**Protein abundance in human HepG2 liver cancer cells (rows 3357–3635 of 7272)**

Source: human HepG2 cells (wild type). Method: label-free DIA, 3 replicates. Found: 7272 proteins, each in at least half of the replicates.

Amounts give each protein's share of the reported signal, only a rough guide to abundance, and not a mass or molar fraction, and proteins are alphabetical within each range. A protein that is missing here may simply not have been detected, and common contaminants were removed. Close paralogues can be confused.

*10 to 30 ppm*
* ABCC1 Multidrug resistance-associated protein 1 [P33527]
* ABCD1 ATP-binding cassette sub-family D member 1 [P33897]
* ABITRAM Protein Abitram [Q9NX38]
* AKAP17A A-kinase anchor protein 17A [Q02040]
* AMDHD2 N-acetylglucosamine-6-phosphate deacetylase [Q9Y303]
* ANKRD40 Ankyrin repeat domain-containing protein 40 [Q6AI12]
* ANO10 Anoctamin-10 [Q9NW15]
* ARAP1 Arf-GAP with Rho-GAP domain, ANK repeat and PH domain-containing protein 1 [Q96P48]
* ARF6 ADP-ribosylation factor 6 [P62330]
* ARHGAP12 Rho GTPase-activating protein 12 [Q8IWW6]
* ARL6IP5 PRA1 family protein 3 [O75915]
* ASCC3 Activating signal cointegrator 1 complex subunit 3 [Q8N3C0]
* ATG14 Beclin 1-associated autophagy-related key regulator [Q6ZNE5]
* AURKA Aurora kinase A [O14965]
* BABAM1 BRISC and BRCA1-A complex member 1 [Q9NWV8]
* BAG3 BAG family molecular chaperone regulator 3 [O95817]
* BAP1 Ubiquitin carboxyl-terminal hydrolase BAP1 [Q92560]
* BCKDHB 2-oxoisovalerate dehydrogenase subunit beta, mitochondrial [P21953]
* BICD2 Protein bicaudal D homolog 2 [Q8TD16]
* BIRC5 Baculoviral IAP repeat-containing protein 5 [O15392]
* BLOC1S1 Biogenesis of lysosome-related organelles complex 1 subunit 1 [P78537]
* BLOC1S2 Biogenesis of lysosome-related organelles complex 1 subunit 2 [Q6QNY1]
* BLOC1S4 Biogenesis of lysosome-related organelles complex 1 subunit 4 [Q9NUP1]
* BOD1L1 Biorientation of chromosomes in cell division 1 like 1 [H0Y9Y2]
* BUB1B Mitotic checkpoint serine/threonine-protein kinase BUB1 beta [O60566]
* C19orf47 Uncharacterized protein C19orf47 [Q8N9M1]
* C2CD5 C2 domain-containing protein 5 [Q86YS7]
* C9orf78 Splicing factor C9orf78 [Q9NZ63]
* CAB39 Calcium-binding protein 39 [Q9Y376]
* CC2D1B Coiled-coil and C2 domain-containing protein 1B [Q5T0F9]
* CCDC22 Coiled-coil domain-containing protein 22 [O60826]
* CCDC25 Coiled-coil domain-containing protein 25 [Q86WR0]
* CCDC32 Coiled-coil domain-containing protein 32 [Q9BV29]
* CCDC50 Coiled-coil domain-containing protein 50 [Q8IVM0]
* CDK7 Cyclin-dependent kinase 7 [P50613]
* CHAF1B Chromatin assembly factor 1 subunit B [Q13112]
* CHEK1 Serine/threonine-protein kinase Chk1 [O14757]
* CHMP7 Charged multivesicular body protein 7 [Q8WUX9]
* CLDN6 Claudin-6 [P56747]
* CLGN Calmegin [O14967]
* CLMN Calmin [Q96JQ2]
* CLYBL Citramalyl-CoA lyase, mitochondrial [Q8N0X4]
* CMTM7 CKLF-like MARVEL transmembrane domain-containing protein 7 [Q96FZ5]
* COG4 Conserved oligomeric Golgi complex subunit 4 [Q9H9E3]
* COG8 Conserved oligomeric Golgi complex subunit 8 [Q96MW5]
* COMTD1 Catechol O-methyltransferase domain-containing protein 1 [Q86VU5]
* COX7A2L Cytochrome c oxidase subunit 7A2-like, mitochondrial [O14548]
* CREB1 Cyclic AMP-responsive element-binding protein 1 [P16220]
* CRELD1 Protein disulfide isomerase CRELD1 [Q96HD1]
* CRYL1 Lambda-crystallin homolog [Q9Y2S2]
* CSTF3 Cleavage stimulation factor subunit 3 [Q12996]
* CTNNAL1 Alpha-catulin [Q9UBT7]
* CTU2 Cytoplasmic tRNA 2-thiolation protein 2 [Q2VPK5]
* CWF19L1 CWF19-like protein 1 [Q69YN2]
* DCAF1 DDB1- and CUL4-associated factor 1 [Q9Y4B6]
* DCAF8 DDB1- and CUL4-associated factor 8 [Q5TAQ9]
* DCBLD1 Discoidin, CUB and LCCL domain-containing protein 1 [Q8N8Z6]
* DDX28 Probable ATP-dependent RNA helicase DDX28 [Q9NUL7]
* DDX31 ATP-dependent DNA helicase DDX31 [Q9H8H2]
* DDX51 ATP-dependent RNA helicase DDX51 [Q8N8A6]
* DHX36 ATP-dependent DNA/RNA helicase DHX36 [Q9H2U1]
* DICER1 Endoribonuclease Dicer [Q9UPY3]
* DIP2B Disco-interacting protein 2 homolog B [Q9P265]
* DOCK7 Dedicator of cytokinesis protein 7 [Q96N67]
* DUS3L tRNA-dihydrouridine(47) synthase [NAD(P)(+)]-like [Q96G46]
* EEF2K Eukaryotic elongation factor 2 kinase [O00418]
* EHD4 EH domain-containing protein 4 [Q9H223]
* EPB41L1 Band 4.1-like protein 1 [Q9H4G0]
* EPHX2 Bifunctional epoxide hydrolase 2 [P34913]
* EPS8L2 Epidermal growth factor receptor kinase substrate 8-like protein 2 [Q9H6S3]
* EPS8L3 Epidermal growth factor receptor kinase substrate 8-like protein 3 [Q8TE67]
* ERAP1 Endoplasmic reticulum aminopeptidase 1 [Q9NZ08]
* ESRP2 Epithelial splicing regulatory protein 2 [Q9H6T0]
* EXOC4 Exocyst complex component 4 [Q96A65]
* EXOC8 Exocyst complex component 8 [Q8IYI6]
* FAM114A2 Protein FAM114A2 [Q9NRY5]
* FAM133B Protein FAM133B [Q5BKY9]
* FAM76B Protein FAM76B [Q5HYJ3]
* FAT1 Protocadherin Fat 1 [Q14517]
* FBXO22 F-box only protein 22 [Q8NEZ5]
* FECH Ferrochelatase, mitochondrial [P22830]
* FKBP11 Peptidyl-prolyl cis-trans isomerase FKBP11 [Q9NYL4]
* FNBP1L Formin-binding protein 1-like [Q5T0N5]
* FOXP1 Forkhead box protein P1 [Q9H334]
* FXR2 RNA-binding protein FXR2 [P51116]
* GABARAPL2 Gamma-aminobutyric acid receptor-associated protein-like 2 [P60520]
* GABPA GA-binding protein alpha chain [Q06546]
* GATAD2B Transcriptional repressor p66-beta [Q8WXI9]
* GCAT 2-amino-3-ketobutyrate coenzyme A ligase, mitochondrial [O75600]
* GDI1 Rab GDP dissociation inhibitor alpha [P31150]
* GEMIN2 Gem-associated protein 2 [O14893]
* GID8 Glucose-induced degradation protein 8 homolog [Q9NWU2]
* GINS1 DNA replication complex GINS protein PSF1 [Q14691]
* GIT2 ARF GTPase-activating protein GIT2 [Q14161]
* GPX7 Glutathione peroxidase 7 [Q96SL4]
* GRIPAP1 GRIP1-associated protein 1 [Q4V328]
* GRTP1 Growth hormone-regulated TBC protein 1 [Q5TC63]
* GSDME Gasdermin-E [O60443]
* GSTA4 Glutathione S-transferase A4 [O15217]
* HDAC6 Protein deacetylase HDAC6 [Q9UBN7]
* HGH1 Protein HGH1 homolog [Q9BTY7]
* HIF1AN Hypoxia-inducible factor 1-alpha inhibitor [Q9NWT6]
* HIRIP3 HIRA-interacting protein 3 [Q9BW71]
* HOOK3 Protein Hook homolog 3 [Q86VS8]
* HRAS GTPase HRas [P01112]
* HSBP1 Heat shock factor-binding protein 1 [O75506]
* HSD17B8 (3R)-3-hydroxyacyl-CoA dehydrogenase [Q92506]
* HSP90AA4P Putative heat shock protein HSP 90-alpha A4 [Q58FG1]
* ING5 Inhibitor of growth protein 5 [Q8WYH8]
* KANK1 KN motif and ankyrin repeat domains 1 [A0A8I5KUI5]
* KIAA1217 Sickle tail protein homolog [Q5T5P2]
* KIN DNA/RNA-binding protein KIN17 [O60870]
* LDHD Probable D-lactate dehydrogenase, mitochondrial [Q86WU2]
* LOXL4 Lysyl oxidase homolog 4 [Q96JB6]
* LRRC57 Leucine-rich repeat-containing protein 57 [Q8N9N7]
* LZTFL1 Leucine zipper transcription factor-like protein 1 [Q9NQ48]
* MAGT1 Dolichyl-diphosphooligosaccharide--protein glycosyltransferase subunit MAGT1 [Q9H0U3]
* MALT1 Mucosa-associated lymphoid tissue lymphoma translocation protein 1 [Q9UDY8]
* MANEA Glycoprotein endo-alpha-1,2-mannosidase [A0A804HID7]
* MARCKS Myristoylated alanine-rich C-kinase substrate [P29966]
* MBNL2 Muscleblind-like protein 2 [Q5VZF2]
* MCAT Malonyl-CoA-acyl carrier protein transacylase, mitochondrial [Q8IVS2]
* MCMBP Mini-chromosome maintenance complex-binding protein [Q9BTE3]
* MDC1 Mediator of DNA damage checkpoint protein 1 [Q14676]
* MECP2 Methyl-CpG-binding protein 2 [P51608]
* MECR Enoyl-[acyl-carrier-protein] reductase, mitochondrial [Q9BV79]
* MEPCE 7SK snRNA methylphosphate capping enzyme [Q7L2J0]
* MERTK Tyrosine-protein kinase Mer [Q12866]
* MICOS13 MICOS complex subunit MIC13 [Q5XKP0]
* MID1IP1 Mid1-interacting protein 1 [Q9NPA3]
* MKLN1 Muskelin [Q9UL63]
* MLF2 Myeloid leukemia factor 2 [Q15773]
* MOCS3 Adenylyltransferase and sulfurtransferase MOCS3 [O95396]
* MPST 3-mercaptopyruvate sulfurtransferase [P25325]
* MRI1 Methylthioribose-1-phosphate isomerase [Q9BV20]
* MRPS12 Small ribosomal subunit protein uS12m [O15235]
* MTA1 Metastasis-associated protein MTA1 [Q13330]
* MTRF1L Peptide chain release factor 1-like, mitochondrial [Q9UGC7]
* MXD3 Max dimerization protein 3 [Q9BW11]
* MYO9B Unconventional myosin-IXb [Q13459]
* NBN Nibrin [O60934]
* NCBP3 Nuclear cap-binding protein subunit 3 [Q53F19]
* NCOR1 Nuclear receptor corepressor 1 [O75376]
* NDC1 Nucleoporin NDC1 [Q9BTX1]
* NDC80 Kinetochore protein NDC80 homolog [O14777]
* NDUFAF5 Arginine-hydroxylase NDUFAF5, mitochondrial [Q5TEU4]
* NFATC2 Nuclear factor of activated T-cells, cytoplasmic 2 [Q13469]
* NLE1 Notchless protein homolog 1 [Q9NVX2]
* NMD3 60S ribosomal export protein NMD3 [Q96D46]
* NOL11 Nucleolar protein 11 [Q9H8H0]
* NPC2 NPC intracellular cholesterol transporter 2 [P61916]
* NSUN5 28S rRNA (cytosine-C(5))-methyltransferase [Q96P11]
* NT5C 5'(3')-deoxyribonucleotidase, cytosolic type [Q8TCD5]
* NUDCD1 NudC domain-containing protein 1 [Q96RS6]
* NUDT2 Bis(5'-nucleosyl)-tetraphosphatase [asymmetrical] [P50583]
* OXR1 Oxidation resistance protein 1 [Q8N573]
* P4HA2 Prolyl 4-hydroxylase subunit alpha-2 [O15460]
* PARD3 Partitioning defective 3 homolog [Q8TEW0]
* PCBD2 Pterin-4-alpha-carbinolamine dehydratase 2 [Q9H0N5]
* PDCD2L Programmed cell death protein 2-like [Q9BRP1]
* PEF1 Peflin [Q9UBV8]
* PHF10 PHD finger protein 10 [Q8WUB8]
* PHF14 PHD finger protein 14 [O94880]
* PHF8 Histone lysine demethylase PHF8 [H0Y3N9]
* PML Protein PML [P29590]
* PMS2 Mismatch repair endonuclease PMS2 [P54278]
* POFUT2 GDP-fucose protein O-fucosyltransferase 2 [Q9Y2G5]
* POGLUT1 Protein O-glucosyltransferase 1 [Q8NBL1]
* POLD3 DNA polymerase delta subunit 3 [Q15054]
* POLR2H DNA-directed RNA polymerases I, II, and III subunit RPABC3 [P52434]
* PPFIA1 Liprin-alpha-1 [Q13136]
* PPM1F Protein phosphatase 1F [P49593]
* PPM1H Protein phosphatase 1H [Q9ULR3]
* PPP1R2 Protein phosphatase inhibitor 2 [P41236]
* PPP3CA Protein phosphatase 3 catalytic subunit alpha [Q08209]
* PPP6R2 Serine/threonine-protein phosphatase 6 regulatory subunit 2 [O75170]
* PRKAB2 5'-AMP-activated protein kinase subunit beta-2 [O43741]
* PRMT3 Protein arginine N-methyltransferase 3 [O60678]
* PSMD14 26S proteasome non-ATPase regulatory subunit 14 [O00487]
* PSMG3 Proteasome assembly chaperone 3 [Q9BT73]
* PTK2 Focal adhesion kinase 1 [Q05397]
* PTP4A2 Protein tyrosine phosphatase type IVA 2 [Q12974]
* PTPN23 Tyrosine-protein phosphatase non-receptor type 23 [Q9H3S7]
* RAB11FIP4 Rab11 family-interacting protein 4 [Q86YS3]
* RABEP2 Rab GTPase-binding effector protein 2 [Q9H5N1]
* RABGGTA Geranylgeranyl transferase type-2 subunit alpha [Q92696]
* RANBP10 Ran-binding protein 10 [Q6VN20]
* RBKS Ribokinase [Q9H477]
* RBM27 RNA-binding protein 27 [Q9P2N5]
* RBM38 RNA-binding protein 38 [Q9H0Z9]
* RBM45 RNA-binding protein 45 [Q8IUH3]
* RBMS1 RNA-binding motif, single-stranded-interacting protein 1 [P29558]
* RBMXL1 RNA binding motif protein, X-linked-like-1 [Q96E39]
* RECQL ATP-dependent DNA helicase Q1 [P46063]
* RGN Regucalcin [Q15493]
* RIF1 Telomere-associated protein RIF1 [Q5UIP0]
* RMDN1 Regulator of microtubule dynamics protein 1 [Q96DB5]
* RPP38 Ribonuclease P protein subunit p38 [P78345]
* RREB1 Ras-responsive element-binding protein 1 [Q92766]
* RUFY1 RUN and FYVE domain-containing protein 1 [Q96T51]
* RWDD4 RWD domain-containing protein 4 [Q6NW29]
* SAP130 Histone deacetylase complex subunit SAP130 [Q9H0E3]
* SCAMP2 Secretory carrier-associated membrane protein 2 [O15127]
* SDC4 Syndecan-4 [P31431]
* SDR39U1 Epimerase family protein SDR39U1 [Q9NRG7]
* SEC24B Protein transport protein Sec24B [O95487]
* SERPINB9 Serpin B9 [P50453]
* SHROOM1 Protein Shroom1 [Q2M3G4]
* SIRT5 NAD-dependent protein deacylase sirtuin-5, mitochondrial [Q9NXA8]
* SIVA1 Apoptosis regulatory protein Siva [O15304]
* SLC16A3 Monocarboxylate transporter 4 [O15427]
* SLC35B2 Adenosine 3'-phospho 5'-phosphosulfate transporter 1 [Q8TB61]
* SMARCAL1 SWI/SNF-related matrix-associated actin-dependent regulator of chromatin subfamily A-like protein 1 [Q9NZC9]
* SMARCD2 SWI/SNF-related matrix-associated actin-dependent regulator of chromatin subfamily D member 2 [Q92925]
* SMG8 Nonsense-mediated mRNA decay factor SMG8 [Q8ND04]
* SMIM20 Small integral membrane protein 20 [Q8N5G0]
* SMYD3 Histone-lysine N-methyltransferase SMYD3 [Q9H7B4]
* SNF8 Vacuolar-sorting protein SNF8 [Q96H20]
* SNX15 Sorting nexin-15 [Q9NRS6]
* SNX4 Sorting nexin-4 [O95219]
* SOAT1 Sterol O-acyltransferase 1 [P35610]
* SPATA20 Spermatogenesis-associated protein 20 [A0A0U1RRL8]
* SPOCK2 Testican-2 [Q92563]
* SQLE Squalene monooxygenase [Q14534]
* SREK1IP1 Protein SREK1IP1 [Q8N9Q2]
* SS18 Protein SSXT [Q15532]
* ST6GAL1 Beta-galactoside alpha-2,6-sialyltransferase 1 [P15907]
* STBD1 Starch-binding domain-containing protein 1 [O95210]
* STK39 STE20/SPS1-related proline-alanine-rich protein kinase [Q9UEW8]
* STT3A Dolichyl-diphosphooligosaccharide--protein glycosyltransferase subunit STT3A [P46977]
* STX18 Syntaxin-18 [Q9P2W9]
* SUGP2 SURP and G-patch domain-containing protein 2 [Q8IX01]
* SYAP1 Synapse-associated protein 1 [Q96A49]
* TBC1D8B TBC1 domain family member 8B [Q0IIM8]
* TBP/TBPL2 TATA-box-binding protein [P20226]
* TCEAL4 Transcription elongation factor A protein-like 4 [Q96EI5]
* TDP2 Tyrosyl-DNA phosphodiesterase 2 [O95551]
* TESC Calcineurin B homologous protein 3 [Q96BS2]
* TFCP2 Alpha-globin transcription factor CP2 [Q12800]
* THOC6 THO complex subunit 6 [Q86W42]
* TMEM129 E3 ubiquitin-protein ligase TM129 [A0AVI4]
* TMEM201 Transmembrane protein 201 [Q5SNT2]
* TMEM9 Proton-transporting V-type ATPase complex assembly regulator TMEM9 [Q9P0T7]
* TMT1A Thiol S-methyltransferase TMT1A [Q9H8H3]
* TP53BP1 TP53-binding protein 1 [Q12888]
* TRADD Tumor necrosis factor receptor type 1-associated DEATH domain protein [Q15628]
* TRAF2 TNF receptor-associated factor 2 [Q12933]
* TRAPPC6B Trafficking protein particle complex subunit 6B [Q86SZ2]
* TRMT6 tRNA (adenine(58)-N(1))-methyltransferase non-catalytic subunit TRM6 [Q9UJA5]
* TUBB4A Tubulin beta 4A class IVa [M0QYM7]
* TXLNG Gamma-taxilin [Q9NUQ3]
* UBE2A Ubiquitin-conjugating enzyme E2 A [P49459]
* UBR3 E3 ubiquitin-protein ligase UBR3 [Q6ZT12]
* UTP11 Probable U3 small nucleolar RNA-associated protein 11 [Q9Y3A2]
* UVRAG UV radiation resistance-associated gene protein [Q9P2Y5]
* VAC14 Protein VAC14 homolog [Q08AM6]
* VPS13C Intermembrane lipid transfer protein VPS13C [Q709C8]
* VPS16 Vacuolar protein sorting-associated protein 16 homolog [Q9H269]
* VPS36 Vacuolar protein-sorting-associated protein 36 [Q86VN1]
* VTI1B Vesicle transport through interaction with t-SNAREs homolog 1B [Q9UEU0]
* WAC WW domain-containing adapter protein with coiled-coil [Q9BTA9]
* WASF1 Actin-binding protein WASF1 [Q92558]
* WASH6P WAS protein family homolog 6 [Q9NQA3]
* WASHC2A WASH complex subunit 2A [Q641Q2]
* WDR81 WD repeat-containing protein 81 [Q562E7]
* WDR91 WD repeat-containing protein 91 [A4D1P6]
* YTHDC2 3'-5' RNA helicase YTHDC2 [Q9H6S0]
* ZC3H14 Zinc finger CCCH domain-containing protein 14 [Q6PJT7]
* ZC3H7B Zinc finger CCCH domain-containing protein 7B [Q9UGR2]
* ZC3HC1 Zinc finger C3HC-type protein 1 [Q86WB0]
* ZDHHC5 Palmitoyltransferase ZDHHC5 [Q9C0B5]
* ZFAND1 AN1-type zinc finger protein 1 [Q8TCF1]
* ZFAND6 AN1-type zinc finger protein 6 [Q6FIF0]
* ZMYND8 MYND-type zinc finger-containing chromatin reader ZMYND8 [Q9ULU4]
* ZNF114 Zinc finger protein 114 [Q8NC26]
* ZNF148 Zinc finger protein 148 [Q9UQR1]
* ZNF346 Zinc finger protein 346 [Q9UL40]
* ZNF512B Zinc finger protein 512B [Q96KM6]
* ZNF689 Zinc finger protein 689 [Q96CS4]